**Phosphatidylcholines, diacylglycerols and cholesteryl esters in livers of Western diet-fed control mice (Mus musculus)**

Mice carrying floxed Acly, Acss2 or both alleles received a GFP control vector instead of one that deletes the genes in liver, so these livers keep normal ACLY and ACSS2. ACLY and ACSS2 are two enzymes that can supply cytosolic acetyl-CoA for de novo lipogenesis. Although ACLY is the target of bempedoic acid, the study found that liver ACLY loss unexpectedly worsened steatosis on a Western diet and that the drug's benefit appears independent of ACLY. The mice ate a Western diet for 22 weeks, and their livers were freeze-clamped, extracted with chloroform and methanol, and analysed by reversed-phase LC-MS in positive ion mode.

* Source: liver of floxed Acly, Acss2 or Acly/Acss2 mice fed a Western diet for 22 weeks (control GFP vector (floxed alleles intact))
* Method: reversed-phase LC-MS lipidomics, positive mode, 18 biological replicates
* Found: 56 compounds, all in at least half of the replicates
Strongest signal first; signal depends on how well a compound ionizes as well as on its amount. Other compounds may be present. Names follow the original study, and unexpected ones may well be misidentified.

{"rank": 1, "name": "PC 34:1"}
{"rank": 2, "name": "PC 36:1"}
{"rank": 3, "name": "PC 34:2"}
{"rank": 4, "name": "PC 38:4"}
{"rank": 5, "name": "DG 36:2"}
{"rank": 6, "name": "PC 36:4"}
{"rank": 7, "name": "PC 38:6"}
{"rank": 8, "name": "PC 40:6"}
{"rank": 9, "name": "PC 32:1"}
{"rank": 10, "name": "DG 34:2"}
{"rank": 11, "name": "PC 38:5"}
{"rank": 12, "name": "PC 36:5"}
{"rank": 13, "name": "PC 35:1"}
{"rank": 14, "name": "PC 33:1"}
{"rank": 15, "name": "PC 32:0"}
{"rank": 16, "name": "DG 32:1"}
{"rank": 17, "name": "DG 36:3"}
{"rank": 18, "name": "CE 18:1"}
{"rank": 19, "name": "DG 38:4"}
{"rank": 20, "name": "PC 40:7"}
{"rank": 21, "name": "DG 36:1"}
{"rank": 22, "name": "DG 38:6"}
{"rank": 23, "name": "CE 18:2"}
{"rank": 24, "name": "PC 38:7"}
{"rank": 25, "name": "PC 38:2"}
{"rank": 26, "name": "CE 16:1"}
{"rank": 27, "name": "PC 34:0"}
{"rank": 28, "name": "PC 32:2"}
{"rank": 29, "name": "DG 38:2"}
{"rank": 30, "name": "DG 36:4"}
{"rank": 31, "name": "DG 32:2"}
{"rank": 32, "name": "DG 38:5"}
{"rank": 33, "name": "CE 22:6"}
{"rank": 34, "name": "DG 32:0"}
{"rank": 35, "name": "CE 20:4"}
{"rank": 36, "name": "PC 40:4"}
{"rank": 37, "name": "PC 40:8"}
{"rank": 38, "name": "PC 38:1"}
{"rank": 39, "name": "PC 42:10"}
{"rank": 40, "name": "PC 42:7"}
{"rank": 41, "name": "CE 18:3"}
{"rank": 42, "name": "DG 38:7"}
{"rank": 43, "name": "DG 36:5"}
{"rank": 44, "name": "PC 40:9"}
{"rank": 45, "name": "PC 35:0"}
{"rank": 46, "name": "CE 20:3"}
{"rank": 47, "name": "CE 20:5"}
{"rank": 48, "name": "DG 40:4"}
{"rank": 49, "name": "PC 40:2"}
{"rank": 50, "name": "PC 42:8"}
{"rank": 51, "name": "CE 16:0"}
{"rank": 52, "name": "CE 22:3"}
{"rank": 53, "name": "CE 20:2"}
{"rank": 54, "name": "CE 22:4"}
{"rank": 55, "name": "CE 22:5"}
{"rank": 56, "name": "CE 20:1"}

The rows cover phosphatidylcholines, diacylglycerols and cholesteryl esters. Ionization efficiency differs between classes, so comparisons are best made within a class.